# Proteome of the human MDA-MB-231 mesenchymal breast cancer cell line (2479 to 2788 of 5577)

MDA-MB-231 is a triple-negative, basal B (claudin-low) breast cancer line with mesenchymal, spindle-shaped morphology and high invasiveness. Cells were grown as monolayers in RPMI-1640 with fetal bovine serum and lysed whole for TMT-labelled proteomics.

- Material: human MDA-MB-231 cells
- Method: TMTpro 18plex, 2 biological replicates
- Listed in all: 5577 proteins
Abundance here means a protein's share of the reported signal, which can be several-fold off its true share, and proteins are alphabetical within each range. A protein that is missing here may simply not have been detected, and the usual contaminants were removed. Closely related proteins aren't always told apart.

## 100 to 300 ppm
- AAMP (Angio-associated migratory cell protein)
- ABHD10 (Palmitoyl-protein thioesterase ABHD10, mitochondrial)
- ACBD5 (Acyl-CoA-binding domain-containing protein 5)
- ACYP2 (Acylphosphatase-2)
- AJUBA (LIM domain-containing protein ajuba)
- AKAP17A (A-kinase anchor protein 17A)
- ARFIP2 (Arfaptin-2)
- ARHGAP12 (Rho GTPase-activating protein 12)
- ARPC3 (Actin-related protein 2/3 complex subunit 3)
- ATE1 (Arginyl-tRNA--protein transferase 1)
- ATP6V0A1 (V-type proton ATPase 116 kDa subunit a 1)
- BCAM (Basal cell adhesion molecule)
- BCAR3 (Breast cancer anti-estrogen resistance protein 3)
- BCAS2 (Pre-mRNA-splicing factor SPF27)
- BCL2L1 (Bcl-2-like protein 1)
- BDH2 (Dehydrogenase/reductase SDR family member 6)
- BSG (Basigin)
- BTF3L4 (Transcription factor BTF3 homolog 4)
- BUB3 (Mitotic checkpoint protein BUB3)
- C17orf75 (Protein Njmu-R1)
- CASP3 (Caspase-3)
- CC2D1B (Coiled-coil and C2 domain-containing protein 1B)
- CDK13 (Cyclin-dependent kinase 13)
- CFAP20 (Cilia- and flagella-associated protein 20)
- CHAF1B (Chromatin assembly factor 1 subunit B)
- CLGN (Calmegin)
- CLPP (ATP-dependent Clp protease proteolytic subunit, mitochondrial)
- CMAS (N-acylneuraminate cytidylyltransferase)
- CMPK1 (UMP-CMP kinase)
- COMMD3 (COMM domain-containing protein 3)
- COMMD7 (COMM domain-containing protein 7)
- CTBP2 (C-terminal-binding protein 2)
- CWC27 (Spliceosome-associated protein CWC27 homolog)
- CYB5R4 (Cytochrome b5 reductase 4)
- DBT (Lipoamide acyltransferase component of branched-chain alpha-keto acid dehydrogenase complex, mitochondrial)
- DCPS (m7GpppX diphosphatase)
- DCTN3 (Dynactin subunit 3)
- DCTPP1 (dCTP pyrophosphatase 1)
- DDI2 (Protein DDI1 homolog 2)
- DLGAP4 (Disks large-associated protein 4)
- DNAJC2 (DnaJ homolog subfamily C member 2)
- DOCK1 (Dedicator of cytokinesis protein 1)
- DTD1 (D-aminoacyl-tRNA deacylase 1)
- EAF1 (ELL-associated factor 1)
- EIF4E (Eukaryotic translation initiation factor 4E)
- EIF4H (Eukaryotic translation initiation factor 4H)
- ELP6 (Elongator complex protein 6)
- ENO2 (Gamma-enolase)
- ERCC2 (General transcription and DNA repair factor IIH helicase subunit XPD)
- EXOSC7 (Exosome complex component RRP42)
- FAM114A1 (Protein NOXP20)
- FDFT1 (Squalene synthase)
- FMNL1 (Formin-like protein 1)
- FOCAD (Focadhesin)
- GCFC2 (Intron Large complex component GCFC2)
- GNS (N-acetylglucosamine-6-sulfatase)
- H3C1 (Histone H3.1)
- HAUS4 (HAUS augmin-like complex subunit 4)
- ICAM1 (Intercellular adhesion molecule 1)
- INTS14 (Integrator complex subunit 14)
- INTS9 (Integrator complex subunit 9)
- IRGQ (Immunity-related GTPase family Q protein)
- ITPK1 (Inositol-tetrakisphosphate 1-kinase)
- KCTD10 (BTB/POZ domain-containing adapter for CUL3-mediated RhoA degradation protein 3)
- LONP2 (Lon protease homolog 2, peroxisomal)
- LRRC20 (Leucine-rich repeat-containing protein 20)
- LUZP1 (Leucine zipper protein 1)
- MAD2L1 (Mitotic spindle assembly checkpoint protein MAD2A)
- MBD3 (Methyl-CpG-binding domain protein 3)
- MCRIP1 (Mapk-regulated corepressor-interacting protein 1)
- MRPL28 (Large ribosomal subunit protein bL28m)
- MRPL38 (Large ribosomal subunit protein mL38)
- MRPS7 (Small ribosomal subunit protein uS7m)
- MSI2 (RNA-binding protein Musashi homolog 2)
- MTCL2 (Microtubule cross-linking factor 2)
- N4BP1 (NEDD4-binding protein 1)
- NAA10 (N-alpha-acetyltransferase 10)
- NADK2 (NAD kinase 2, mitochondrial)
- NAGK (N-acetyl-D-glucosamine kinase)
- NCBP2 (Nuclear cap-binding protein subunit 2)
- NCBP3 (Nuclear cap-binding protein subunit 3)
- NDUFAF4 (NADH dehydrogenase [ubiquinone] 1 alpha subcomplex assembly factor 4)
- NECAP1 (Adaptin ear-binding coat-associated protein 1)
- NELFB (Negative elongation factor B)
- NIF3L1 (NIF3-like protein 1)
- NIP7 (60S ribosome subunit biogenesis protein NIP7 homolog)
- NISCH (Nischarin)
- NLE1 (Notchless protein homolog 1)
- NUCKS1 (Nuclear ubiquitous casein and cyclin-dependent kinase substrate 1)
- NUDCD3 (NudC domain-containing protein 3)
- NUP43 (Nucleoporin Nup43)
- NUP58 (Nucleoporin p58/p45)
- OSBPL9 (Oxysterol-binding protein-related protein 9)
- OTUD6B (Deubiquitinase OTUD6B)
- PABPN1 (Polyadenylate-binding protein 2)
- PAIP1 (Polyadenylate-binding protein-interacting protein 1)
- PCNT (Pericentrin)
- PEX1 (Peroxisomal ATPase PEX1)
- PEX14 (Peroxisomal membrane protein PEX14)
- PHKB (Phosphorylase b kinase regulatory subunit beta)
- PIN1 (Peptidyl-prolyl cis-trans isomerase NIMA-interacting 1)
- PLPBP (Pyridoxal phosphate homeostasis protein)
- POC1A (POC1 centriolar protein homolog A)
- POLR1C (DNA-directed RNA polymerases I and III subunit RPAC1)
- POLR2E (DNA-directed RNA polymerases I, II, and III subunit RPABC1)
- POLRMT (DNA-directed RNA polymerase, mitochondrial)
- POM121C (Nuclear envelope pore membrane protein POM 121C)
- PPM1F (Protein phosphatase 1F)
- PPP1R9B (Neurabin-2)
- PPP6R1 (Serine/threonine-protein phosphatase 6 regulatory subunit 1)
- PREPL (Prolyl endopeptidase-like)
- PRIM2 (DNA primase large subunit)
- PRKAA1 (5'-AMP-activated protein kinase catalytic subunit alpha-1)
- PRPSAP1 (Phosphoribosyl pyrophosphate synthase-associated protein 1)
- PSMD8 (26S proteasome non-ATPase regulatory subunit 8)
- PSMF1 (Proteasome inhibitor PI31 subunit)
- PSMG1 (Proteasome assembly chaperone 1)
- PTBP2 (Polypyrimidine tract-binding protein 2)
- PTER (N-acetyltaurine hydrolase)
- RAB1A (Ras-related protein Rab-1A)
- RAB38 (Ras-related protein Rab-38)
- RALGAPA1 (Ral GTPase-activating protein subunit alpha-1)
- RBIS (Ribosomal biogenesis factor)
- RELA (Transcription factor p65)
- RETSAT (All-trans-retinol 13,14-reductase)
- RHOG (Rho-related GTP-binding protein RhoG)
- RHPN2 (Rhophilin-2)
- RIOK1 (Serine/threonine-protein kinase RIO1)
- RIPK1 (Receptor-interacting serine/threonine-protein kinase 1)
- RNASEH2A (Ribonuclease H2 subunit A)
- RPA2 (Replication protein A 32 kDa subunit)
- RRP8 (Ribosomal RNA-processing protein 8)
- RSRC1 (Serine/Arginine-related protein 53)
- S100A16 (Protein S100-A16)
- SBF1 (Myotubularin-related protein 5)
- SLC12A4 (Solute carrier family 12 member 4)
- SLC25A20 (Mitochondrial carnitine/acylcarnitine carrier protein)
- SMAP (Small acidic protein)
- SMARCA2 (SWI/SNF-related matrix-associated actin-dependent regulator of chromatin subfamily A member 2)
- SNTB1 (Beta-1-syntrophin)
- SRBD1 (S1 RNA-binding domain-containing protein 1)
- SRSF6 (Serine/arginine-rich splicing factor 6)
- SSR1 (Translocon-associated protein subunit alpha)
- STEEP1 (STING ER exit protein)
- STK11IP (Serine/threonine-protein kinase 11-interacting protein)
- TARS2 (Threonine--tRNA ligase, mitochondrial)
- TATDN1 (Deoxyribonuclease TATDN1)
- TBCB (Tubulin-folding cofactor B)
- TBPL1 (TATA box-binding protein-like 1)
- TDP1 (Tyrosyl-DNA phosphodiesterase 1)
- THYN1 (Thymocyte nuclear protein 1)
- TM9SF2 (Transmembrane 9 superfamily member 2)
- TMED2 (Transmembrane emp24 domain-containing protein 2)
- TRAF2 (TNF receptor-associated factor 2)
- TRAM2 (Translocating chain-associated membrane protein 2)
- TRAPPC5 (Trafficking protein particle complex subunit 5)
- TRAPPC8 (Trafficking protein particle complex subunit 8)
- TTC4 (Tetratricopeptide repeat protein 4)
- TYW1 (S-adenosyl-L-methionine-dependent tRNA 4-demethylwyosine synthase TYW1)
- UBASH3B (Ubiquitin-associated and SH3 domain-containing protein B)
- VAV2 (Guanine nucleotide exchange factor VAV2)
- WDFY3 (WD repeat and FYVE domain-containing protein 3)
- YAP1 (Transcriptional coactivator YAP1)
- YTHDF2 (YTH domain-containing family protein 2)
- ZNF106 (Zinc finger protein 106)
- ZNF326 (DBIRD complex subunit ZNF326)
- ZNFX1 (NFX1-type zinc finger-containing protein 1)

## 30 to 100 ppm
- AARS2 (Alanine--tRNA ligase, mitochondrial)
- ADI1 (Acireductone dioxygenase)
- ADPRS (ADP-ribosylhydrolase ARH3)
- AP3S1 (AP-3 complex subunit sigma-1)
- ARMC1 (Armadillo repeat-containing protein 1)
- ARMCX3 (Armadillo repeat-containing X-linked protein 3)
- ASAH1 (Acid ceramidase)
- BBX (HMG box transcription factor BBX)
- BICD2 (Protein bicaudal D homolog 2)
- BRD3 (Bromodomain-containing protein 3)
- C9orf78 (Splicing factor C9orf78)
- CAPZA2 (F-actin-capping protein subunit alpha-2)
- CAVIN2 (Caveolae-associated protein 2)
- CBX1 (Chromobox protein homolog 1)
- CCDC137 (Coiled-coil domain-containing protein 137)
- CCDC43 (Coiled-coil domain-containing protein 43)
- CDK12 (Cyclin-dependent kinase 12)
- CEPT1 (Choline/ethanolaminephosphotransferase 1)
- CHD8 (Chromodomain-helicase-DNA-binding protein 8)
- CHMP2B (Charged multivesicular body protein 2b)
- CKAP2 (Cytoskeleton-associated protein 2)
- CMBL (Carboxymethylenebutenolidase homolog)
- CSGALNACT2 (Chondroitin sulfate N-acetylgalactosaminyltransferase 2)
- CTTN (Src substrate cortactin)
- DHCR7 (7-dehydrocholesterol reductase)
- EHBP1L1 (EH domain-binding protein 1-like protein 1)
- EIF1AX (Eukaryotic translation initiation factor 1A, X-chromosomal)
- EIF3K (Eukaryotic translation initiation factor 3 subunit K)
- ELOA (Elongin-A)
- ELOC (Elongin-C)
- EPHX1 (Epoxide hydrolase 1)
- EVPL (Envoplakin)
- FAM120B (Constitutive coactivator of peroxisome proliferator-activated receptor gamma)
- FDXR (NADPH:adrenodoxin oxidoreductase, mitochondrial)
- FNBP4 (Formin-binding protein 4)
- GALK2 (N-acetylgalactosamine kinase)
- GET4 (Golgi to ER traffic protein 4 homolog)
- GMPPB (Mannose-1-phosphate guanylyltransferase catalytic subunit beta)
- GPT2 (Alanine aminotransferase 2)
- GTF2H3 (General transcription factor IIH subunit 3)
- GTF3C5 (General transcription factor 3C polypeptide 5)
- HEBP2 (Heme-binding protein 2)
- HID1 (Protein HID1)
- HNRNPLL (Heterogeneous nuclear ribonucleoprotein L-like)
- HPS3 (BLOC-2 complex member HPS3)
- KDSR (3-ketodihydrosphingosine reductase)
- KPNA1 (Importin subunit alpha-5)
- KYNU (Kynureninase)
- LDLR (Low-density lipoprotein receptor)
- LLGL2 (LLGL scribble cell polarity complex component 2)
- LPXN (Leupaxin)
- LYPLA2 (Acyl-protein thioesterase 2)
- LZIC (Protein LZIC)
- MAP2K4 (Dual specificity mitogen-activated protein kinase kinase 4)
- MAU2 (MAU2 chromatid cohesion factor homolog)
- MBD2 (Methyl-CpG-binding domain protein 2)
- MCU (Calcium uniporter protein, mitochondrial)
- MINPP1 (Multiple inositol polyphosphate phosphatase 1)
- MORF4L1 (Mortality factor 4-like protein 1)
- MOSPD2 (Motile sperm domain-containing protein 2)
- MRPL20 (Large ribosomal subunit protein bL20m)
- MRPL45 (Large ribosomal subunit protein mL45)
- MYCBP (c-Myc-binding protein)
- NDUFA4 (Cytochrome c oxidase subunit NDUFA4)
- NDUFS3 (NADH dehydrogenase [ubiquinone] iron-sulfur protein 3, mitochondrial)
- NELFE (Negative elongation factor E)
- NF1 (Neurofibromin)
- NGLY1 (Peptide-N(4)-(N-acetyl-beta-glucosaminyl)asparagine amidase)
- NOP53 (Ribosome biogenesis protein NOP53)
- NPC1 (NPC intracellular cholesterol transporter 1)
- NUDT1 (Oxidized purine nucleoside triphosphate hydrolase)
- OCIAD2 (OCIA domain-containing protein 2)
- OCRL (Inositol polyphosphate 5-phosphatase OCRL)
- ODR4 (Protein odr-4 homolog)
- OSBPL3 (Oxysterol-binding protein-related protein 3)
- OSGEP (tRNA N6-adenosine threonylcarbamoyltransferase)
- PAF1 (RNA polymerase II-associated factor 1 homolog)
- PCCB (Propionyl-CoA carboxylase beta chain, mitochondrial)
- PIGS (GPI-anchor transamidase component PIGS)
- PITPNA (Phosphatidylinositol transfer protein alpha isoform)
- PLCB4 (1-phosphatidylinositol 4,5-bisphosphate phosphodiesterase beta-4)
- PMPCB (Mitochondrial-processing peptidase subunit beta)
- PNPO (Pyridoxine-5'-phosphate oxidase)
- POLD2 (DNA polymerase delta subunit 2)
- PPL (Periplakin)
- PPP1R7 (Protein phosphatase 1 regulatory subunit 7)
- PPP1R8 (Nuclear inhibitor of protein phosphatase 1)
- PRKCI (Protein kinase C iota type)
- PRPF38A (Pre-mRNA-splicing factor 38A)
- PTDSS1 (Phosphatidylserine synthase 1)
- PXK (PX domain-containing protein kinase-like protein)
- PYCR1 (Pyrroline-5-carboxylate reductase 1, mitochondrial)
- RAB32 (Ras-related protein Rab-32)
- RASAL2 (Ras GTPase-activating protein nGAP)
- RBBP7 (Histone-binding protein RBBP7)
- RCN2 (Reticulocalbin-2)
- REXO4 (RNA exonuclease 4)
- RHOT1 (Mitochondrial Rho GTPase 1)
- RHOT2 (Mitochondrial Rho GTPase 2)
- RIOK2 (Serine/threonine-protein kinase RIO2)
- RMC1 (Regulator of MON1-CCZ1 complex)
- RRP7A (Ribosomal RNA-processing protein 7 homolog A)
- RSF1 (Remodeling and spacing factor 1)
- RUFY1 (RUN and FYVE domain-containing protein 1)
- SAP30BP (SAP30-binding protein)
- SDF4 (45 kDa calcium-binding protein)
- SFSWAP (Splicing factor, suppressor of white-apricot homolog)
- SIN3B (Paired amphipathic helix protein Sin3b)
- SIPA1L3 (Signal-induced proliferation-associated 1-like protein 3)
- SLC20A1 (Sodium-dependent phosphate transporter 1)
- SNX27 (Sorting nexin-27)
- SP100 (Nuclear autoantigen Sp-100)
- SPATA20 (Spermatogenesis-associated protein 20)
- SURF6 (Surfeit locus protein 6)
- SVIL (Supervillin)
- TAP1 (Antigen peptide transporter 1)
- TAX1BP1 (Tax1-binding protein 1)
- TBC1D2B (TBC1 domain family member 2B)
- TEFM (Transcription elongation factor, mitochondrial)
- TEX264 (Testis-expressed protein 264)
- TMBIM6 (Bax inhibitor 1)
- TMEM201 (Transmembrane protein 201)
- TMEM30A (Cell cycle control protein 50A)
- TMF1 (TATA element modulatory factor)
- TP53RK (EKC/KEOPS complex subunit TP53RK)
- TRAM1 (Translocating chain-associated membrane protein 1)
- TRAPPC3 (Trafficking protein particle complex subunit 3)
- TRIM33 (E3 ubiquitin-protein ligase TRIM33)
- TRUB1 (Pseudouridylate synthase TRUB1)
- TTI1 (TELO2-interacting protein 1 homolog)
- TUBG1 (Tubulin gamma-1 chain)
- TXLNG (Gamma-taxilin)
- URGCP (Up-regulator of cell proliferation)
- USP28 (Ubiquitin carboxyl-terminal hydrolase 28)
- UTP23 (rRNA-processing protein UTP23 homolog)
- VAPB (Vesicle-associated membrane protein-associated protein B/C)
- WDR24 (GATOR2 complex protein WDR24)
- WDR55 (WD repeat-containing protein 55)
- XPO6 (Exportin-6)
- ZC3HAV1 (Zinc finger CCCH-type antiviral protein 1)
- ZNF598 (E3 ubiquitin-protein ligase ZNF598)
- ZNF800 (Zinc finger protein 800)
- ZZEF1 (Zinc finger ZZ-type and EF-hand domain-containing protein 1)